Small ribosomal subunit protein eS19 (RPS19) in Oryctolagus cuniculus [G1TN62]

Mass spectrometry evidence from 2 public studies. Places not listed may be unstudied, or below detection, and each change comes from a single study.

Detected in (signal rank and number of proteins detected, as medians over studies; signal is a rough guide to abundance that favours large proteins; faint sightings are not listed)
heart left ventricle  #660 of 4300 (1 study)
liver (Oryctolagus cuniculus with Rabbit haemorrhagic disease virus)  #640 of 1200 (1 study)
liver  #740 of 1100 (1 study)